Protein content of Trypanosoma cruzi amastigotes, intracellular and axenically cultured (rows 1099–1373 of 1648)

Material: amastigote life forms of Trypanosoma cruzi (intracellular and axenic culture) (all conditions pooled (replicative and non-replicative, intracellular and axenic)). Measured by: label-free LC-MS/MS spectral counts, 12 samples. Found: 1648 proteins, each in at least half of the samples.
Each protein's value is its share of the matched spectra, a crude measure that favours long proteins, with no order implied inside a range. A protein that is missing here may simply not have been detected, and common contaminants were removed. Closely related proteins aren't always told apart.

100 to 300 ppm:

| Id | Protein name | Organism |
| --- | --- | --- |
| CYP51 | Sterol 14-alpha demethylase | Trypanosoma cruzi |
| KRT8 | Keratin, type II cytoskeletal 8 | Homo sapiens |
| Q4CLM9 | Leucine-rich repeat protein, putative | Trypanosoma cruzi |
| Q4CPK1 | Uncharacterized protein | Trypanosoma cruzi |
| Q4CQB8 | Retrotransposon hot spot (RHS) protein, putative | Trypanosoma cruzi |
| Q4CSE5 | Uncharacterized protein | Trypanosoma cruzi |
| Q4CSN9 | Non-specific serine/threonine protein kinase | Trypanosoma cruzi |
| Q4CT87 | Tubulin-specific chaperone A | Trypanosoma cruzi |
| Q4CTB4 | Prefoldin subunit | Trypanosoma cruzi |
| Q4CTV0 | C3H1-type domain-containing protein | Trypanosoma cruzi |
| Q4CU63 | COP-coated vesicle membrane protein gp25L, putative | Trypanosoma cruzi |
| Q4CVE3 | Histone H3 variant, putative | Trypanosoma cruzi |
| Q4CXZ8 | Farnesyl pyrophosphate synthase, putative | Trypanosoma cruzi |
| Q4CZR5 | Uncharacterized protein | Trypanosoma cruzi |
| Q4CZW3 | Dynein light chain, putative | Trypanosoma cruzi |
| Q4D0M3 | Uncharacterized protein | Trypanosoma cruzi |
| Q4D0Y6 | DNA-directed RNA polymerase subunit, putative | Trypanosoma cruzi |
| Q4D1G9 | Centromere/microtubule binding protein cbf5, putative | Trypanosoma cruzi |
| Q4D1H5 | Peroxin-14 | Trypanosoma cruzi |
| Q4D257 | Methionine aminopeptidase | Trypanosoma cruzi |
| Q4D281 | Vacuolar ATP synthase subunit D, putative | Trypanosoma cruzi |
| Q4D5X4 | Uncharacterized protein | Trypanosoma cruzi |
| Q4DAN2 | Uncharacterized protein | Trypanosoma cruzi |
| Q4DAU4 | Nucleotide exchange factor Fes1 domain-containing protein | Trypanosoma cruzi |
| Q4DCJ1 | Uncharacterized protein | Trypanosoma cruzi |
| Q4DCR4 | t-SNARE coiled-coil homology domain-containing protein | Trypanosoma cruzi |
| Q4DCW2 | Alpha-mannosidase | Trypanosoma cruzi |
| Q4DDL0 | Kinesin, putative | Trypanosoma cruzi |
| Q4DDT6 | Serine/threonine protein kinase, putative | Trypanosoma cruzi |
| Q4DF84 | ADP-ribosylation factor-like protein, putative | Trypanosoma cruzi |
| Q4DFL5 | Peptidylprolyl isomerase | Trypanosoma cruzi |
| Q4DHQ9 | EF-hand domain-containing protein | Trypanosoma cruzi |
| Q4DI42 | RNA_pol_L_2 domain-containing protein | Trypanosoma cruzi |
| Q4DT54 | Ras-related protein Rab-14 | Trypanosoma cruzi |
| Q4DTA1 | Ubiquinone biosynthesis O-methyltransferase, mitochondrial | Trypanosoma cruzi |
| Q4DWX5 | Uncharacterized protein | Trypanosoma cruzi |
| Q4E2L7 | DUF866 domain-containing protein | Trypanosoma cruzi |
| Srv2 | G-actin binding protein, putative | Trypanosoma cruzi |
| Tc00.1047053416041.14 | Trans-sialidase, putative | Trypanosoma cruzi |
| Tc00.1047053441241.10 | Microtubule-associated protein Gb4, putative | Trypanosoma cruzi |
| Tc00.1047053503479.70 | Uncharacterized protein | Trypanosoma cruzi |
| Tc00.1047053503493.10 | UTP-monosaccharide-1-phosphate uridylyltransferase | Trypanosoma cruzi |
| Tc00.1047053503595.10 | Uncharacterized protein | Trypanosoma cruzi |
| Tc00.1047053503713.30 | 6-phosphogluconolactonase | Trypanosoma cruzi |
| Tc00.1047053503749.5 | Pyrroline-5-carboxylate synthetase-like protein, putative | Trypanosoma cruzi |
| Tc00.1047053503757.40 | Casein kinase II subunit beta | Trypanosoma cruzi |
| Tc00.1047053503891.100 | Proteasome subunit beta | Trypanosoma cruzi |
| Tc00.1047053503893.30 | Uncharacterized protein | Trypanosoma cruzi |
| Tc00.1047053503893.60 | UBA domain-containing protein | Trypanosoma cruzi |
| Tc00.1047053503897.20 | Uncharacterized protein | Trypanosoma cruzi |
| Tc00.1047053503899.40 | ISWI complex protein | Trypanosoma cruzi |
| Tc00.1047053503899.60 | Uncharacterized protein | Trypanosoma cruzi |
| Tc00.1047053503905.30 | SRP40_C domain-containing protein | Trypanosoma cruzi |
| Tc00.1047053503953.10 | Dpy-30 motif containing protein | Trypanosoma cruzi |
| Tc00.1047053503957.10 | Trans-sialidase, putative | Trypanosoma cruzi |
| Tc00.1047053503971.10 | Fe2OG dioxygenase domain-containing protein | Trypanosoma cruzi |
| Tc00.1047053503987.4 | Ras-related protein rab-2a, putative | Trypanosoma cruzi |
| Tc00.1047053503989.10 | Zinc finger protein 2, putative | Trypanosoma cruzi |
| Tc00.1047053503999.30 | Uncharacterized protein | Trypanosoma cruzi |
| Tc00.1047053504057.110 | Ribosomal RNA processing protein 6, putative | Trypanosoma cruzi |
| Tc00.1047053504057.40 | Epimerase domain-containing protein | Trypanosoma cruzi |
| Tc00.1047053504105.130 | Calcium channel protein, putative | Trypanosoma cruzi |
| Tc00.1047053504109.180 | t-SNARE coiled-coil homology domain-containing protein | Trypanosoma cruzi |
| Tc00.1047053504147.60 | Chaperone DnaJ protein, putative | Trypanosoma cruzi |
| Tc00.1047053504147.80 | Mitochondrial intermediate peptidase, putative | Trypanosoma cruzi |
| Tc00.1047053504153.140 | Aminopeptidase, putative | Trypanosoma cruzi |
| Tc00.1047053504181.20 | 40S ribosomal protein S23, putative | Trypanosoma cruzi |
| Tc00.1047053504199.20 | P25-alpha | Trypanosoma cruzi |
| Tc00.1047053504203.4 | Uncharacterized protein | Trypanosoma cruzi |
| Tc00.1047053504425.90 | Aldose 1-epimerase | Trypanosoma cruzi |
| Tc00.1047053504427.50 | AMPKBI domain-containing protein | Trypanosoma cruzi |
| Tc00.1047053504427.64 | Uncharacterized protein | Trypanosoma cruzi |
| Tc00.1047053504431.118 | Uncharacterized protein | Trypanosoma cruzi |
| Tc00.1047053504643.30 | Ubiquitin carrier protein 4, putative | Trypanosoma cruzi |
| Tc00.1047053504835.29 | Flagellum attachment zone protein 14 | Trypanosoma cruzi |
| Tc00.1047053505183.80 | Signal recognition particle 54 kDa protein | Trypanosoma cruzi |
| Tc00.1047053505201.9 | Retrotransposon hot spot (RHS) protein, putative | Trypanosoma cruzi |
| Tc00.1047053505989.110 | Amidinotransferase | Trypanosoma cruzi |
| Tc00.1047053506147.220 | Uncharacterized protein | Trypanosoma cruzi |
| Tc00.1047053506147.80 | Present in the outer mitochondrial membrane proteome 6 | Trypanosoma cruzi |
| Tc00.1047053506211.230 | t-SNARE coiled-coil homology domain-containing protein | Trypanosoma cruzi |
| Tc00.1047053506227.180 | Small Rab GTP binding protein, putative | Trypanosoma cruzi |
| Tc00.1047053506229.60 | Uncharacterized protein | Trypanosoma cruzi |
| Tc00.1047053506239.30 | Lectin, putative | Trypanosoma cruzi |
| Tc00.1047053506249.20 | Protein transport protein SEC23 | Trypanosoma cruzi |
| Tc00.1047053506287.140 | Prefoldin subunit 3 | Trypanosoma cruzi |
| Tc00.1047053506289.40 | Uncharacterized protein | Trypanosoma cruzi |
| Tc00.1047053506321.310 | Phosphoribosylpyrophosphate synthetase, putative | Trypanosoma cruzi |
| Tc00.1047053506357.130 | TOG domain-containing protein | Trypanosoma cruzi |
| Tc00.1047053506401.130 | Uncharacterized protein | Trypanosoma cruzi |
| Tc00.1047053506407.100 | Uncharacterized protein | Trypanosoma cruzi |
| Tc00.1047053506457.30 | Hypoxanthine phosphoribosyltransferase | Trypanosoma cruzi |
| Tc00.1047053506485.80 | Oxidoreductase, putative | Trypanosoma cruzi |
| Tc00.1047053506503.56 | Uncharacterized protein | Trypanosoma cruzi |
| Tc00.1047053506507.10 | N-acetylglucosamine-6-phosphate deacetylase-like protein, putative | Trypanosoma cruzi |
| Tc00.1047053506517.149 | ACB domain-containing protein | Trypanosoma cruzi |
| Tc00.1047053506529.640 | Uncharacterized protein | Trypanosoma cruzi |
| Tc00.1047053506559.420 | Alpha-1,3/1,6-mannosyltransferase ALG2 | Trypanosoma cruzi |
| Tc00.1047053506559.559 | Antigenic protein, putative | Trypanosoma cruzi |
| Tc00.1047053506569.10 | Ubiquitin carboxyl-terminal hydrolase | Trypanosoma cruzi |
| Tc00.1047053506579.20 | Trans-sialidase | Trypanosoma cruzi |
| Tc00.1047053506637.10 | Uncharacterized protein | Trypanosoma cruzi |
| Tc00.1047053506649.20 | Plasma membrane ATPase | Trypanosoma cruzi |
| Tc00.1047053506649.70 | Fructose-bisphosphatase | Trypanosoma cruzi |
| Tc00.1047053506679.180 | 3-transmembrane protein A13 | Trypanosoma cruzi |
| Tc00.1047053506743.80 | SGL domain-containing protein | Trypanosoma cruzi |
| Tc00.1047053506753.180 | Uncharacterized protein | Trypanosoma cruzi |
| Tc00.1047053506753.230 | Uncharacterized protein | Trypanosoma cruzi |
| Tc00.1047053506779.50 | Proteasome beta 3 subunit, putative | Trypanosoma cruzi |
| Tc00.1047053506789.230 | Uncharacterized protein | Trypanosoma cruzi |
| Tc00.1047053506797.40 | Glycosyltransferase 61 catalytic domain-containing protein | Trypanosoma cruzi |
| Tc00.1047053506825.190 | Uncharacterized protein | Trypanosoma cruzi |
| Tc00.1047053506825.60 | Uncharacterized protein | Trypanosoma cruzi |
| Tc00.1047053506835.10 | Uncharacterized protein | Trypanosoma cruzi |
| Tc00.1047053506863.10 | Alanine--tRNA ligase | Trypanosoma cruzi |
| Tc00.1047053506869.34 | Rad60-SLD_2 domain-containing protein | Trypanosoma cruzi |
| Tc00.1047053506869.60 | Protein kinase, putative | Trypanosoma cruzi |
| Tc00.1047053506885.430 | Glycine cleavage system H protein | Trypanosoma cruzi |
| Tc00.1047053506887.90 | J domain-containing protein | Trypanosoma cruzi |
| Tc00.1047053506893.80 | Glutaredoxin-like protein, putative | Trypanosoma cruzi |
| Tc00.1047053506925.470 | Heat shock protein DnaJ, putative | Trypanosoma cruzi |
| Tc00.1047053506927.20 | Guanine nucleotide-binding protein subunit beta-like protein | Trypanosoma cruzi |
| Tc00.1047053506945.330 | Tetratricopeptide repeat domain 39B | Trypanosoma cruzi |
| Tc00.1047053507009.90 | Iron-sulfur cluster assembly protein, putative | Trypanosoma cruzi |
| Tc00.1047053507011.150 | Replication factor A protein 3 | Trypanosoma cruzi |
| Tc00.1047053507011.30 | CRAL-TRIO domain-containing protein | Trypanosoma cruzi |
| Tc00.1047053507019.40 | Histidine--tRNA ligase | Trypanosoma cruzi |
| Tc00.1047053507019.80 | PDZ domain-containing protein | Trypanosoma cruzi |
| Tc00.1047053507031.90 | Arginase, putative | Trypanosoma cruzi |
| Tc00.1047053507047.80 | Zinc-finger protein ZPR1, putative | Trypanosoma cruzi |
| Tc00.1047053507081.50 | Protein phosphatase | Trypanosoma cruzi |
| Tc00.1047053507099.80 | ABC transporter, putative | Trypanosoma cruzi |
| Tc00.1047053507165.59 | Non-canonical E2 ubiquitin-conjugating enzyme C-terminal domain-containing protein | Trypanosoma cruzi |
| Tc00.1047053507213.10 | AAA domain-containing protein | Trypanosoma cruzi |
| Tc00.1047053507389.70 | Peptidase, putative | Trypanosoma cruzi |
| Tc00.1047053507585.20 | PHB domain-containing protein | Trypanosoma cruzi |
| Tc00.1047053507603.230 | Hydroxyacylglutathione hydrolase, putative | Trypanosoma cruzi |
| Tc00.1047053507603.250 | Beta-lactamase domain-containing protein | Trypanosoma cruzi |
| Tc00.1047053507611.340 | Elks delta-like protein | Trypanosoma cruzi |
| Tc00.1047053507669.20 | Uncharacterized protein | Trypanosoma cruzi |
| Tc00.1047053507795.50 | Syntaxin, putative | Trypanosoma cruzi |
| Tc00.1047053507809.110 | Guanine nucleotide-binding protein subunit beta-like protein | Trypanosoma cruzi |
| Tc00.1047053507873.60 | 1,2-dihydroxy-3-keto-5-methylthiopentene dioxygenase homolog | Trypanosoma cruzi |
| Tc00.1047053507875.20 | Glutamate dehydrogenase | Trypanosoma cruzi |
| Tc00.1047053507927.30 | Antigen 2 | Trypanosoma cruzi |
| Tc00.1047053507993.330 | Diphosphomevalonate decarboxylase | Trypanosoma cruzi |
| Tc00.1047053508153.150 | Uncharacterized protein | Trypanosoma cruzi |
| Tc00.1047053508153.460 | SAM domain-containing protein | Trypanosoma cruzi |
| Tc00.1047053508205.48 | Uncharacterized protein | Trypanosoma cruzi |
| Tc00.1047053508209.110 | Acyl-ACP thioesterase-like C-terminal domain-containing protein | Trypanosoma cruzi |
| Tc00.1047053508209.159 | t-SNARE coiled-coil homology domain-containing protein | Trypanosoma cruzi |
| Tc00.1047053508209.30 | Transmembrane protein | Trypanosoma cruzi |
| Tc00.1047053508241.10 | Glycerol-3-phosphate dehydrogenase, putative | Trypanosoma cruzi |
| Tc00.1047053508257.110 | TPR protein | Trypanosoma cruzi |
| Tc00.1047053508307.70 | Uncharacterized protein | Trypanosoma cruzi |
| Tc00.1047053508369.50 | Acetyl-CoA carboxylase, putative | Trypanosoma cruzi |
| Tc00.1047053508373.10 | Citrulline--aspartate ligase | Trypanosoma cruzi |
| Tc00.1047053508375.30 | Aspartate carbamoyltransferase | Trypanosoma cruzi |
| Tc00.1047053508387.160 | Phosphatidylinositol 4-phosphate 5-kinase | Trypanosoma cruzi |
| Tc00.1047053508409.130 | Protein transport protein Sec24A, putative | Trypanosoma cruzi |
| Tc00.1047053508445.10 | Rab11B GTPase, putative | Trypanosoma cruzi |
| Tc00.1047053508461.120 | Non-canonical E2 ubiquitin-conjugating enzyme C-terminal domain-containing protein | Trypanosoma cruzi |
| Tc00.1047053508461.150 | 5'-deoxynucleotidase | Trypanosoma cruzi |
| Tc00.1047053508465.110 | Acyl-CoA dehydrogenase, putative | Trypanosoma cruzi |
| Tc00.1047053508533.40 | Ecotin-like protein 2 | Trypanosoma cruzi |
| Tc00.1047053508535.50 | Tyrosine aminotransferase | Trypanosoma cruzi |
| Tc00.1047053508541.210 | Uncharacterized protein | Trypanosoma cruzi |
| Tc00.1047053508547.180 | MPN domain-containing protein | Trypanosoma cruzi |
| Tc00.1047053508547.50 | MaoC-like dehydratase, putative | Trypanosoma cruzi |
| Tc00.1047053508567.70 | Peptidyl-prolyl cis-trans isomerase | Trypanosoma cruzi |
| Tc00.1047053508741.160 | Uncharacterized protein | Trypanosoma cruzi |
| Tc00.1047053508813.80 | EF-hand domain-containing protein | Trypanosoma cruzi |
| Tc00.1047053508831.140 | Surface antigen 2 (CA-2), putative | Trypanosoma cruzi |
| Tc00.1047053508837.74 | Small GTP-binding protein Rab18, putative | Trypanosoma cruzi |
| Tc00.1047053508909.10 | OSM3-like kinesin, putative | Trypanosoma cruzi |
| Tc00.1047053508951.70 | Major vault protein | Trypanosoma cruzi |
| Tc00.1047053508973.69 | Succinate dehydrogenase assembly factor 4, mitochondrial | Trypanosoma cruzi |
| Tc00.1047053508993.10 | CTP synthase | Trypanosoma cruzi |
| Tc00.1047053509003.40 | Calpain-like cysteine peptidase, putative | Trypanosoma cruzi |
| Tc00.1047053509011.50 | TerD domain-containing protein | Trypanosoma cruzi |
| Tc00.1047053509011.70 | Adrenodoxin, putative | Trypanosoma cruzi |
| Tc00.1047053509063.30 | Chaperonin HSP60/CNP60, putative | Trypanosoma cruzi |
| Tc00.1047053509125.20 | ATP-dependent Clp protease subunit, heat shock protein 78, putative | Trypanosoma cruzi |
| Tc00.1047053509151.130 | Deoxyuridine triphosphatase, putative | Trypanosoma cruzi |
| Tc00.1047053509157.120 | Uncharacterized protein | Trypanosoma cruzi |
| Tc00.1047053509157.80 | Heat shock protein-like protein, putative | Trypanosoma cruzi |
| Tc00.1047053509167.60 | Meiosis-specific nuclear structural protein 1 | Trypanosoma cruzi |
| Tc00.1047053509229.80 | Mitochondrial processing peptidase alpha subunit, putative | Trypanosoma cruzi |
| Tc00.1047053509229.90 | C3H1-type domain-containing protein | Trypanosoma cruzi |
| Tc00.1047053509265.10 | Retrotransposon hot spot (RHS) protein, putative | Trypanosoma cruzi |
| Tc00.1047053509281.20 | Trans-sialidase, putative | Trypanosoma cruzi |
| Tc00.1047053509561.20 | Flagellum-adhesion glycoprotein, putative | Trypanosoma cruzi |
| Tc00.1047053509599.50 | Uncharacterized protein | Trypanosoma cruzi |
| Tc00.1047053509647.130 | OCRE domain-containing protein | Trypanosoma cruzi |
| Tc00.1047053509671.110 | Uncharacterized protein | Trypanosoma cruzi |
| Tc00.1047053509733.110 | RanBP2-type domain-containing protein | Trypanosoma cruzi |
| Tc00.1047053509747.110 | Bromo domain-containing protein | Trypanosoma cruzi |
| Tc00.1047053509793.20 | Kinetoplast DNA-associated protein | Trypanosoma cruzi |
| Tc00.1047053509857.60 | Uncharacterized protein | Trypanosoma cruzi |
| Tc00.1047053509859.40 | Cytosolic leucyl aminopeptidase, putative | Trypanosoma cruzi |
| Tc00.1047053509895.10 | Mitochondrial RNA binding complex 1 subunit | Trypanosoma cruzi |
| Tc00.1047053509937.180 | Tyrosyl-tRNA synthetase, putative | Trypanosoma cruzi |
| Tc00.1047053509965.180 | RNA-binding protein, putative | Trypanosoma cruzi |
| Tc00.1047053509995.20 | Uncharacterized protein | Trypanosoma cruzi |
| Tc00.1047053509999.70 | Uncharacterized protein | Trypanosoma cruzi |
| Tc00.1047053510091.100 | Uncharacterized protein | Trypanosoma cruzi |
| Tc00.1047053510105.250 | Membrane-bound acid phosphatase 2, putative | Trypanosoma cruzi |
| Tc00.1047053510123.24 | Uncharacterized protein | Trypanosoma cruzi |
| Tc00.1047053510143.120 | C3H1-type domain-containing protein | Trypanosoma cruzi |
| Tc00.1047053510161.20 | Uncharacterized protein | Trypanosoma cruzi |
| Tc00.1047053510181.140 | Uncharacterized protein | Trypanosoma cruzi |
| Tc00.1047053510187.160 | Developmentally regulated GTP-binding protein, putative | Trypanosoma cruzi |
| Tc00.1047053510265.10 | Quinone oxidoreductase, putative | Trypanosoma cruzi |
| Tc00.1047053510291.30 | Protein phosphatase 2C-like, putative | Trypanosoma cruzi |
| Tc00.1047053510293.50 | DnaJ chaperone protein, putative | Trypanosoma cruzi |
| Tc00.1047053510347.29 | Uncharacterized protein | Trypanosoma cruzi |
| Tc00.1047053510431.220 | CAF1C_H4-bd domain-containing protein | Trypanosoma cruzi |
| Tc00.1047053510513.40 | HAD_SAK_1 domain-containing protein | Trypanosoma cruzi |
| Tc00.1047053510515.100 | Guanine nucleotide-binding protein subunit beta-like protein | Trypanosoma cruzi |
| Tc00.1047053510515.30 | BAR domain-containing protein | Trypanosoma cruzi |
| Tc00.1047053510517.10 | Chaperonin/T-complex protein 1 gamma subunit, putative | Trypanosoma cruzi |
| Tc00.1047053510593.49 | Kinetoplast DNA-associated protein, putative | Trypanosoma cruzi |
| Tc00.1047053510649.24 | Membrane associated protein, putative | Trypanosoma cruzi |
| Tc00.1047053510655.90 | Importin 1 | Trypanosoma cruzi |
| Tc00.1047053510661.60 | Glycerol kinase | Trypanosoma cruzi |
| Tc00.1047053510685.10 | Calreticulin | Trypanosoma cruzi |
| Tc00.1047053510719.10 | Vacuolar protein sorting-associated protein-like, putative | Trypanosoma cruzi |
| Tc00.1047053510733.50 | LisH domain-containing protein | Trypanosoma cruzi |
| Tc00.1047053510741.229 | Ubiquitin-activating enzyme E1, putative | Trypanosoma cruzi |
| Tc00.1047053510741.60 | Uncharacterized protein | Trypanosoma cruzi |
| Tc00.1047053510749.10 | FAA_hydrolase domain-containing protein | Trypanosoma cruzi |
| Tc00.1047053510817.60 | Lysine decarboxylase-like protein | Trypanosoma cruzi |
| Tc00.1047053510949.20 | Thioredoxin, putative | Trypanosoma cruzi |
| Tc00.1047053510969.40 | RNA-editing substrate-binding complex 6 protein domain-containing protein | Trypanosoma cruzi |
| Tc00.1047053510999.10 | Thioredoxin domain-containing protein | Trypanosoma cruzi |
| Tc00.1047053511037.20 | DAO domain-containing protein | Trypanosoma cruzi |
| Tc00.1047053511037.40 | PSP1 C-terminal domain-containing protein | Trypanosoma cruzi |
| Tc00.1047053511181.140 | Uncharacterized protein | Trypanosoma cruzi |
| Tc00.1047053511181.90 | Peroxisome targeting signal 1 receptor, putative | Trypanosoma cruzi |
| Tc00.1047053511211.110 | Uncharacterized protein | Trypanosoma cruzi |
| Tc00.1047053511239.110 | Thioredoxin domain-containing protein | Trypanosoma cruzi |
| Tc00.1047053511253.20 | Kinesin-like protein | Trypanosoma cruzi |
| Tc00.1047053511261.120 | Pumilio/PUF RNA binding protein 2, putative | Trypanosoma cruzi |
| Tc00.1047053511277.190 | Ras-related GTP-binding protein, putative | Trypanosoma cruzi |
| Tc00.1047053511277.200 | RNA-binding protein, putative | Trypanosoma cruzi |
| Tc00.1047053511277.320 | BTB domain-containing protein | Trypanosoma cruzi |
| Tc00.1047053511309.70 | UDP-GlcNAc:polypeptide N-acetylglucosaminyltransferase | Trypanosoma cruzi |
| Tc00.1047053511353.4 | Choline/carnitine O-acyltransferase, putative | Trypanosoma cruzi |
| Tc00.1047053511391.200 | Pitrilysin-like metalloprotease, putative | Trypanosoma cruzi |
| Tc00.1047053511393.79 | Anamorsin homolog 1 | Trypanosoma cruzi |
| Tc00.1047053511393.88 | Uncharacterized protein | Trypanosoma cruzi |
| Tc00.1047053511491.40 | TBC1 domain family member 23 | Trypanosoma cruzi |
| Tc00.1047053511491.60 | Kinesin-like protein | Trypanosoma cruzi |
| Tc00.1047053511559.20 | Metal-dependent protein hydrolase | Trypanosoma cruzi |
| Tc00.1047053511573.20 | Uncharacterized protein | Trypanosoma cruzi |
| Tc00.1047053511575.100 | Protein transport protein Sec23, putative | Trypanosoma cruzi |
| Tc00.1047053511577.120 | Uncharacterized protein | Trypanosoma cruzi |
| Tc00.1047053511589.160 | Replication factor C, subunit 4, putative | Trypanosoma cruzi |
| Tc00.1047053511647.4 | Glutamine-dependent carbamoyl-phosphate synthetase, putative | Trypanosoma cruzi |
| Tc00.1047053511649.70 | Structural maintenance of chromosomes protein | Trypanosoma cruzi |
| Tc00.1047053511711.80 | Ras-related protein rab-2a, putative | Trypanosoma cruzi |
| Tc00.1047053511713.30 | Uncharacterized protein | Trypanosoma cruzi |
| Tc00.1047053511725.180 | Dynein, putative | Trypanosoma cruzi |
| Tc00.1047053511751.70 | TOG domain-containing protein | Trypanosoma cruzi |
| Tc00.1047053511817.270 | Uncharacterized protein | Trypanosoma cruzi |
| Tc00.1047053511823.14 | Uncharacterized protein | Trypanosoma cruzi |
| Tc00.1047053511827.110 | Trans-sialidase, putative | Trypanosoma cruzi |
| Tc00.1047053511867.190 | Tubulin gamma chain | Trypanosoma cruzi |
| Tc00.1047053511911.130 | Phosphoglucomutase, putative | Trypanosoma cruzi |

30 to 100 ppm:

| Gene or accession | Description |
| --- | --- |
| Q4D2K3 | RRM domain-containing protein |
| Tc00.1047053504425.70 | ABC transporter domain-containing protein |
| Tc00.1047053506351.20 | Uncharacterized protein |
| Tc00.1047053507537.20 | Cysteine peptidase, putative |
| Tc00.1047053508409.160 | Oxidoreductase, putative |
| Tc00.1047053508515.20 | Protein translation factor SUI1 homolog, putative |